**Homo sapiens ZNF57 (Zinc finger protein 57)**

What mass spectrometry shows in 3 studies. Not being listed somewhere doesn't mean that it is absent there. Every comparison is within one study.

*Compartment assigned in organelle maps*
- nucleus  NCI-H1975 cells, NCI-H2009 cells

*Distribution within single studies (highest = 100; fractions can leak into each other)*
- 697 cells 100, REH cells 80, NALM-6 cells 79, MHH-CALL-2 cells 76, down to HPB-ALL cells 24

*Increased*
- WEHI-092 (10 µM, 6 h) vs DMSO [human DLD-1 colorectal cancer cells]: 1.6× (n=5)
- WEHI-092 (6 h) vs DMSO [human DLD-1 colorectal adenocarcinoma cells]: 1.6× (n=5)